== JPT2, Jupiter microtubule associated homolog 2, Sus scrofa ==

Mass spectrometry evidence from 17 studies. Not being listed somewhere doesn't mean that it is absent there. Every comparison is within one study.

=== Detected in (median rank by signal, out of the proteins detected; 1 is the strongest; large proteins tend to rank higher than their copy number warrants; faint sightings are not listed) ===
skeletal muscle; #270 of 780 (1 study)
heart left ventricle; #800 of 3500 (1 study)
liver; #1100 of 5600 (1 study)
pancreatic ductal organoids; #1400 of 8300 (1 study)
pancreas; #1300 of 6500 (2 studies, 740 to 1800)
lung; #1300 of 4600 (1 study)
endometrium; #1400 of 5100 (1 study)
skeletal muscle; #1100 of 3000 (1 study)
lung; #980 of 2400 (1 study)
anterior pituitary cells; #1700 of 6400 (1 study)
duodenum; #1300 of 3500 (1 study)
right ventricle; #1700 of 5000 (1 study)
airway leukocytes; #1200 of 2400 (1 study)
right atrium; #1800 of 5200 (1 study)
left atrium; #1900 of 5200 (1 study)
left ventricle; #1900 of 5000 (1 study)
lung lower lobe; #1600 of 3200 (1 study)
fermented sausage (Sus scrofa with Lactococcus lactis); #1200 of 1900 (1 study)
IPEC-J2 cells; #1300 of 2000 (1 study)
lung upper lobe; #1600 of 2900 (1 study)
ileum; #1800 of 3300 (1 study)
longissimus dorsi muscle; #2500 of 5100 (1 study)
distal colon; #2200 of 3200 (1 study)